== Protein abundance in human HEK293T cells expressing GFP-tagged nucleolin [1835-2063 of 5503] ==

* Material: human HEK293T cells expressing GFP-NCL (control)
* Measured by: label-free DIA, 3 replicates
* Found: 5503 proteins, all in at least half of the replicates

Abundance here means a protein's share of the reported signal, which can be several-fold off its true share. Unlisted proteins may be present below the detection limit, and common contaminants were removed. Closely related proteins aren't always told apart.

1835. VAMP3, Vesicle-associated membrane protein 3 [Q15836]; 83 ppm
1836. SUGT1, Protein SGT1 homolog [Q9Y2Z0]; 83 ppm
1837. TXNDC17, Thioredoxin domain-containing protein 17 [Q9BRA2]; 83 ppm
1838. FIP1L1, Pre-mRNA 3'-end-processing factor FIP1 [Q6UN15]; 83 ppm
1839. ASMTL, Probable bifunctional dTTP/UTP pyrophosphatase/methyltransferase protein [O95671]; 83 ppm
1840. GCSH, Glycine cleavage system H protein, mitochondrial [P23434]; 83 ppm
1841. DYNC1LI1, Cytoplasmic dynein 1 light intermediate chain 1 [Q9Y6G9]; 83 ppm
1842. ECI2, Enoyl-CoA delta isomerase 2 [O75521]; 83 ppm
1843. GNAS, Guanine nucleotide-binding protein G(s) subunit alpha isoforms XLas [Q5JWF2]; 83 ppm
1844. WTAP, Pre-mRNA-splicing regulator WTAP [Q15007]; 83 ppm
1845. STRN3, Striatin-3 [Q13033]; 83 ppm
1846. MTFP1, Mitochondrial fission process protein 1 [Q9UDX5]; 83 ppm
1847. PI4KB, Phosphatidylinositol 4-kinase beta [Q9UBF8]; 83 ppm
1848. AARSD1, Alanyl-tRNA editing protein Aarsd1 [Q9BTE6]; 83 ppm
1849. ACAD9, Complex I assembly factor ACAD9, mitochondrial [Q9H845]; 83 ppm
1850. LARP4B, La-related protein 4B [Q92615]; 83 ppm
1851. BTAF1, TATA-binding protein-associated factor 172 [O14981]; 82 ppm
1852. TMEM165, Putative divalent cation/proton antiporter TMEM165 [Q9HC07]; 82 ppm
1853. GINS4, DNA replication complex GINS protein SLD5 [Q9BRT9]; 82 ppm
1854. GNL3L, Guanine nucleotide-binding protein-like 3-like protein [Q9NVN8]; 82 ppm
1855. CAPZA2, F-actin-capping protein subunit alpha-2 [P47755]; 82 ppm
1856. SIRT2, NAD-dependent protein deacetylase sirtuin-2 [Q8IXJ6]; 82 ppm
1857. UGP2, UTP--glucose-1-phosphate uridylyltransferase [Q16851]; 82 ppm
1858. ATP6V1F, V-type proton ATPase subunit F [Q16864]; 82 ppm
1859. TSSC4, U5 small nuclear ribonucleoprotein TSSC4 [Q9Y5U2]; 82 ppm
1860. CCNA2, Cyclin-A2 [P20248]; 82 ppm
1861. ASPM, Abnormal spindle-like microcephaly-associated protein [Q8IZT6]; 82 ppm
1862. SETD2, Histone-lysine N-methyltransferase SETD2 [Q9BYW2]; 82 ppm
1863. CTTNBP2NL, CTTNBP2 N-terminal-like protein [Q9P2B4]; 82 ppm
1864. MPST, 3-mercaptopyruvate sulfurtransferase [P25325]; 82 ppm
1865. NRAS, GTPase NRas [P01111]; 82 ppm
1866. PPIL2, RING-type E3 ubiquitin-protein ligase PPIL2 [Q13356]; 82 ppm
1867. PLOD3, Multifunctional procollagen lysine hydroxylase and glycosyltransferase LH3 [O60568]; 82 ppm
1868. HGH1, Protein HGH1 homolog [Q9BTY7]; 82 ppm
1869. CPSF3, Cleavage and polyadenylation specificity factor subunit 3 [Q9UKF6]; 82 ppm
1870. NUDT11, Diphosphoinositol polyphosphate phosphohydrolase 3-beta [Q96G61]; 82 ppm
1871. CGN, Cingulin [Q9P2M7]; 82 ppm
1872. AFG2A, ATPase family gene 2 protein homolog A [Q8NB90]; 81 ppm
1873. CDH2, Cadherin-2 [P19022]; 81 ppm
1874. FRG1, Protein FRG1 [Q14331]; 81 ppm
1875. PRP4K, Serine/threonine-protein kinase PRP4 homolog [Q13523]; 81 ppm
1876. BCL2L13, Bcl-2-like protein 13 [Q9BXK5]; 81 ppm
1877. QKI, KH domain-containing RNA-binding protein QKI [Q96PU8]; 81 ppm
1878. SMARCA1, SWI/SNF-related matrix-associated actin-dependent regulator of chromatin subfamily A member 1 [P28370]; 81 ppm
1879. MRGBP, MRG/MORF4L-binding protein [Q9NV56]; 81 ppm
1880. MACF1, Microtubule-actin cross-linking factor 1, isoforms 1/2/3/4/5 [Q9UPN3]; 81 ppm
1881. CISD1, CDGSH iron-sulfur domain-containing protein 1 [Q9NZ45]; 81 ppm
1882. POLD2, DNA polymerase delta subunit 2 [P49005]; 81 ppm
1883. NIT1, Deaminated glutathione amidase [Q86X76]; 81 ppm
1884. GON7, EKC/KEOPS complex subunit GON7 [Q9BXV9]; 81 ppm
1885. YWHAH, 14-3-3 protein eta [Q04917]; 81 ppm
1886. JMJD6, Bifunctional arginine demethylase and lysyl-hydroxylase JMJD6 [Q6NYC1]; 81 ppm
1887. CD2BP2, CD2 antigen cytoplasmic tail-binding protein 2 [O95400]; 81 ppm
1888. C11orf54, Ester hydrolase C11orf54 [Q9H0W9]; 81 ppm
1889. MAPK9, Mitogen-activated protein kinase 9 [P45984]; 81 ppm
1890. TRAPPC8, Trafficking protein particle complex subunit 8 [Q9Y2L5]; 81 ppm
1891. SCRIB, Protein scribble homolog [Q14160]; 80 ppm
1892. PCK2, Phosphoenolpyruvate carboxykinase [GTP], mitochondrial [Q16822]; 80 ppm
1893. MORF4L1, Mortality factor 4-like protein 1 [Q9UBU8]; 80 ppm
1894. ORC2, Origin recognition complex subunit 2 [Q13416]; 80 ppm
1895. TP53, Cellular tumor antigen p53 [P04637]; 80 ppm
1896. NAA40, N-alpha-acetyltransferase 40 [Q86UY6]; 80 ppm
1897. ABCD3, ATP-binding cassette sub-family D member 3 [P28288]; 80 ppm
1898. NDRG3, Protein NDRG3 [Q9UGV2]; 80 ppm
1899. DCTN4, Dynactin subunit 4 [Q9UJW0]; 80 ppm
1900. DCTN5, Dynactin subunit 5 [Q9BTE1]; 80 ppm
1901. AARS2, Alanine--tRNA ligase, mitochondrial [Q5JTZ9]; 80 ppm
1902. PFN2, Profilin-2 [P35080]; 80 ppm
1903. SEPTIN7, Septin-7 [Q16181]; 80 ppm
1904. CERS2, Ceramide synthase 2 [Q96G23]; 80 ppm
1905. DIMT1, Dimethyladenosine transferase [Q9UNQ2]; 80 ppm
1906. PSME3IP1, PSME3-interacting protein [Q9GZU8]; 80 ppm
1907. CDC45, Cell division control protein 45 homolog [O75419]; 80 ppm
1908. G3BP2, Ras GTPase-activating protein-binding protein 2 [Q9UN86]; 80 ppm
1909. NUBP2, Cytosolic Fe-S cluster assembly factor NUBP2 [Q9Y5Y2]; 80 ppm
1910. IFT22, Intraflagellar transport protein 22 homolog [Q9H7X7]; 80 ppm
1911. GLG1, Golgi apparatus protein 1 [Q92896]; 80 ppm
1912. PDCD10, Programmed cell death protein 10 [Q9BUL8]; 79 ppm
1913. ILK, Scaffold protein ILK [Q13418]; 79 ppm
1914. RABL6, Rab-like protein 6 [Q3YEC7]; 79 ppm
1915. RBM22, Pre-mRNA-splicing factor RBM22 [Q9NW64]; 79 ppm
1916. TATDN1, Deoxyribonuclease TATDN1 [Q6P1N9]; 79 ppm
1917. RLIG1, RNA ligase 1 [Q8N999]; 79 ppm
1918. ARFGAP3, ADP-ribosylation factor GTPase-activating protein 3 [Q9NP61]; 79 ppm
1919. CMAS, N-acylneuraminate cytidylyltransferase [Q8NFW8]; 79 ppm
1920. FERMT2, Fermitin family homolog 2 [Q96AC1]; 79 ppm
1921. ZMYM2, Zinc finger MYM-type protein 2 [Q9UBW7]; 79 ppm
1922. IFT27, Intraflagellar transport protein 27 homolog [Q9BW83]; 79 ppm
1923. LIG3, DNA ligase 3 [P49916]; 79 ppm
1924. CHLSN, Protein cholesin [Q9BRJ6]; 79 ppm
1925. CSNK1E, Casein kinase I isoform epsilon [P49674]; 79 ppm
1926. SH3GL1, Endophilin-A2 [Q99961]; 79 ppm
1927. ME1, NADP-dependent malic enzyme [P48163]; 79 ppm
1928. RABIF, Guanine nucleotide exchange factor MSS4 [P47224]; 79 ppm
1929. ATP6AP1, V-type proton ATPase subunit S1 [Q15904]; 79 ppm
1930. SYMPK, Symplekin [Q92797]; 79 ppm
1931. PMPCB, Mitochondrial-processing peptidase subunit beta [O75439]; 79 ppm
1932. NNT, NAD(P) transhydrogenase, mitochondrial [Q13423]; 79 ppm
1933. NIPSNAP1, Protein NipSnap homolog 1 [Q9BPW8]; 79 ppm
1934. DAP3, Small ribosomal subunit protein mS29 [P51398]; 79 ppm
1935. MRPS35, Small ribosomal subunit protein mS35 [P82673]; 78 ppm
1936. BAZ1B, Tyrosine-protein kinase BAZ1B [Q9UIG0]; 78 ppm
1937. REL, Proto-oncogene c-Rel [Q04864]; 78 ppm
1938. LTN1, E3 ubiquitin-protein ligase listerin [O94822]; 78 ppm
1939. UGDH, UDP-glucose 6-dehydrogenase [O60701]; 78 ppm
1940. CDC27, Cell division cycle protein 27 homolog [P30260]; 78 ppm
1941. SMN1, Survival motor neuron protein [Q16637]; 78 ppm
1942. PLOD1, Procollagen-lysine,2-oxoglutarate 5-dioxygenase 1 [Q02809]; 78 ppm
1943. CAMK2G, Calcium/calmodulin-dependent protein kinase type II subunit gamma [Q13555]; 78 ppm
1944. NUDT3, Diphosphoinositol polyphosphate phosphohydrolase 1 [O95989]; 78 ppm
1945. MRPL11, Large ribosomal subunit protein uL11m [Q9Y3B7]; 78 ppm
1946. HGS, Hepatocyte growth factor-regulated tyrosine kinase substrate [O14964]; 78 ppm
1947. NUP35, Nucleoporin NUP35 [Q8NFH5]; 77 ppm
1948. AAAS, Aladin [Q9NRG9]; 77 ppm
1949. EIF4E2, Eukaryotic translation initiation factor 4E type 2 [O60573]; 77 ppm
1950. FLII, Protein flightless-1 homolog [Q13045]; 77 ppm
1951. LYRM7, Complex III assembly factor LYRM7 [Q5U5X0]; 77 ppm
1952. HEXA, Beta-hexosaminidase subunit alpha [P06865]; 77 ppm
1953. PQBP1, Polyglutamine-binding protein 1 [O60828]; 77 ppm
1954. SCP2, Sterol carrier protein 2 [P22307]; 77 ppm
1955. LAMTOR3, Ragulator complex protein LAMTOR3 [Q9UHA4]; 77 ppm
1956. SQLE, Squalene monooxygenase [Q14534]; 77 ppm
1957. XPO7, Exportin-7 [Q9UIA9]; 77 ppm
1958. PDCL, Phosducin-like protein [Q13371]; 77 ppm
1959. ME2, NAD-dependent malic enzyme, mitochondrial [P23368]; 77 ppm
1960. UNC119B, Protein unc-119 homolog B [A6NIH7]; 77 ppm
1961. ASPH, Aspartyl/asparaginyl beta-hydroxylase [Q12797]; 77 ppm
1962. SLK, STE20-like serine/threonine-protein kinase [Q9H2G2]; 76 ppm
1963. MRPL18, Large ribosomal subunit protein uL18m [Q9H0U6]; 76 ppm
1964. SLC4A7, Sodium bicarbonate cotransporter 3 [Q9Y6M7]; 76 ppm
1965. SLC25A24, Mitochondrial adenyl nucleotide antiporter SLC25A24 [Q6NUK1]; 76 ppm
1966. TRIM24, Transcription intermediary factor 1-alpha [O15164]; 76 ppm
1967. THOP1, Thimet oligopeptidase [P52888]; 76 ppm
1968. RPAP3, RNA polymerase II-associated protein 3 [Q9H6T3]; 76 ppm
1969. JUP, Junction plakoglobin [P14923]; 76 ppm
1970. WARS2, Tryptophan--tRNA ligase, mitochondrial [Q9UGM6]; 76 ppm
1971. DBI, Acyl-CoA-binding protein [P07108]; 76 ppm
1972. WBP11, WW domain-binding protein 11 [Q9Y2W2]; 76 ppm
1973. PSMG2, Proteasome assembly chaperone 2 [Q969U7]; 76 ppm
1974. POGZ, Pogo transposable element with ZNF domain [Q7Z3K3]; 76 ppm
1975. PNPLA2, Patatin-like phospholipase domain-containing protein 2 [Q96AD5]; 76 ppm
1976. NDUFA9, NADH dehydrogenase [ubiquinone] 1 alpha subcomplex subunit 9, mitochondrial [Q16795]; 76 ppm
1977. PPIF, Peptidyl-prolyl cis-trans isomerase F, mitochondrial [P30405]; 76 ppm
1978. ACOT13, Acyl-coenzyme A thioesterase 13 [Q9NPJ3]; 76 ppm
1979. SHPK, Sedoheptulokinase [Q9UHJ6]; 76 ppm
1980. ASS1, Argininosuccinate synthase [P00966]; 76 ppm
1981. PITRM1, Presequence protease, mitochondrial [Q5JRX3]; 76 ppm
1982. UQCRB, Cytochrome b-c1 complex subunit 7 [P14927]; 76 ppm
1983. RAB1B, Ras-related protein Rab-1B [Q9H0U4]; 76 ppm
1984. CLASP2, CLIP-associating protein 2 [O75122]; 75 ppm
1985. ARHGAP1, Rho GTPase-activating protein 1 [Q07960]; 75 ppm
1986. TRAPPC1, Trafficking protein particle complex subunit 1 [Q9Y5R8]; 75 ppm
1987. EPN1, Epsin-1 [Q9Y6I3]; 75 ppm
1988. C2orf49, Ashwin [Q9BVC5]; 75 ppm
1989. POP1, Ribonucleases P/MRP protein subunit POP1 [Q99575]; 75 ppm
1990. THBS1, Thrombospondin-1 [P07996]; 75 ppm
1991. UBR5, E3 ubiquitin-protein ligase UBR5 [O95071]; 75 ppm
1992. HLTF, Helicase-like transcription factor [Q14527]; 75 ppm
1993. FAF1, FAS-associated factor 1 [Q9UNN5]; 75 ppm
1994. RIOK1, Serine/threonine-protein kinase RIO1 [Q9BRS2]; 75 ppm
1995. CLPB, Mitochondrial disaggregase [Q9H078]; 75 ppm
1996. PPP2R5D, Serine/threonine-protein phosphatase 2A 56 kDa regulatory subunit delta isoform [Q14738]; 75 ppm
1997. NUTF2, Nuclear transport factor 2 [P61970]; 75 ppm
1998. URB2, Unhealthy ribosome biogenesis protein 2 homolog [Q14146]; 75 ppm
1999. XRCC1, DNA repair protein XRCC1 [P18887]; 75 ppm
2000. ETFDH, Electron transfer flavoprotein-ubiquinone oxidoreductase, mitochondrial [Q16134]; 75 ppm
2001. BABAM2, BRISC and BRCA1-A complex member 2 [Q9NXR7]; 75 ppm
2002. PREPL, Prolyl endopeptidase-like [Q4J6C6]; 75 ppm
2003. NELFA, Negative elongation factor A [Q9H3P2]; 75 ppm
2004. WDR48, WD repeat-containing protein 48 [Q8TAF3]; 74 ppm
2005. KIF1A, Kinesin-like protein KIF1A [Q12756]; 74 ppm
2006. MYDGF, Myeloid-derived growth factor [Q969H8]; 74 ppm
2007. UTP18, U3 small nucleolar RNA-associated protein 18 homolog [Q9Y5J1]; 74 ppm
2008. NDUFA10, NADH dehydrogenase [ubiquinone] 1 alpha subcomplex subunit 10, mitochondrial [O95299]; 74 ppm
2009. AUP1, Lipid droplet-regulating VLDL assembly factor AUP1 [Q9Y679]; 74 ppm
2010. ACP2, Lysosomal acid phosphatase [P11117]; 74 ppm
2011. EPB41L3, Band 4.1-like protein 3 [Q9Y2J2]; 74 ppm
2012. CTSC, Dipeptidyl peptidase 1 [P53634]; 74 ppm
2013. ASCC3, Activating signal cointegrator 1 complex subunit 3 [Q8N3C0]; 74 ppm
2014. GCLM, Glutamate--cysteine ligase regulatory subunit [P48507]; 74 ppm
2015. GSTM2, Glutathione S-transferase Mu 2 [P28161]; 74 ppm
2016. PLRG1, Pleiotropic regulator 1 [O43660]; 74 ppm
2017. PLA2G4A, Cytosolic phospholipase A2 [P47712]; 74 ppm
2018. SNX1, Sorting nexin-1 [Q13596]; 74 ppm
2019. ATP2B4, Plasma membrane calcium-transporting ATPase 4 [P23634]; 74 ppm
2020. PPM1F, Protein phosphatase 1F [P49593]; 74 ppm
2021. MRPL49, Large ribosomal subunit protein mL49 [Q13405]; 74 ppm
2022. RBM12B, RNA-binding protein 12B [Q8IXT5]; 74 ppm
2023. CPD, Carboxypeptidase D [O75976]; 74 ppm
2024. HMBS, Porphobilinogen deaminase [P08397]; 74 ppm
2025. SFXN4, Sideroflexin-4 [Q6P4A7]; 74 ppm
2026. PANK4, 4'-phosphopantetheine phosphatase [Q9NVE7]; 74 ppm
2027. GNE, Bifunctional UDP-N-acetylglucosamine 2-epimerase/N-acetylmannosamine kinase [Q9Y223]; 73 ppm
2028. TMEM115, Transmembrane protein 115 [Q12893]; 73 ppm
2029. GTF2B, Transcription initiation factor IIB [Q00403]; 73 ppm
2030. FAR2, Fatty acyl-CoA reductase 2 [Q96K12]; 73 ppm
2031. NOTCH2, Neurogenic locus notch homolog protein 2 [Q04721]; 73 ppm
2032. SYNJ2BP, Synaptojanin-2-binding protein [P57105]; 73 ppm
2033. SKIC2, Superkiller complex protein 2 [Q15477]; 73 ppm
2034. PRKAA2, 5'-AMP-activated protein kinase catalytic subunit alpha-2 [P54646]; 73 ppm
2035. DAXX, Death domain-associated protein 6 [Q9UER7]; 73 ppm
2036. ALDH1A2, Retinal dehydrogenase 2 [O94788]; 73 ppm
2037. LGMN, Legumain [Q99538]; 73 ppm
2038. UBAP2, Ubiquitin-associated protein 2 [Q5T6F2]; 73 ppm
2039. CDK2, Cyclin-dependent kinase 2 [P24941]; 73 ppm
2040. CDKAL1, Threonylcarbamoyladenosine tRNA methylthiotransferase [Q5VV42]; 73 ppm
2041. SEH1L, Nucleoporin SEH1 [Q96EE3]; 73 ppm
2042. PPM1B, Protein phosphatase 1B [O75688]; 73 ppm
2043. BTF3L4, Transcription factor BTF3 homolog 4 [Q96K17]; 73 ppm
2044. DOCK7, Dedicator of cytokinesis protein 7 [Q96N67]; 73 ppm
2045. NDC1, Nucleoporin NDC1 [Q9BTX1]; 73 ppm
2046. HS1BP3, HCLS1-binding protein 3 [Q53T59]; 73 ppm
2047. MOB3A, MOB kinase activator 3A [Q96BX8]; 73 ppm
2048. SH3BGRL3, SH3 domain-binding glutamic acid-rich-like protein 3 [Q9H299]; 72 ppm
2049. PPWD1, Peptidylprolyl isomerase domain and WD repeat-containing protein 1 [Q96BP3]; 72 ppm
2050. UHRF1, E3 ubiquitin-protein ligase UHRF1 [Q96T88]; 72 ppm
2051. RECQL, ATP-dependent DNA helicase Q1 [P46063]; 72 ppm
2052. BNIP1, Vesicle transport protein SEC20 [Q12981]; 72 ppm
2053. ABT1, Activator of basal transcription 1 [Q9ULW3]; 72 ppm
2054. GEMIN2, Gem-associated protein 2 [O14893]; 72 ppm
2055. CD2AP, CD2-associated protein [Q9Y5K6]; 72 ppm
2056. ZMYM1, Zinc finger MYM-type protein 1 [Q5SVZ6]; 72 ppm
2057. ACOT9, Acyl-coenzyme A thioesterase 9, mitochondrial [Q9Y305]; 72 ppm
2058. WDFY1, WD repeat and FYVE domain-containing protein 1 [Q8IWB7]; 72 ppm
2059. PSME1, Proteasome activator complex subunit 1 [Q06323]; 72 ppm
2060. PKN1, Serine/threonine-protein kinase N1 [Q16512]; 72 ppm
2061. ALDH1L2, Mitochondrial 10-formyltetrahydrofolate dehydrogenase [Q3SY69]; 72 ppm
2062. TARDBP, TAR DNA-binding protein 43 [Q13148]; 71 ppm
2063. FBXO7, F-box only protein 7 [Q9Y3I1]; 71 ppm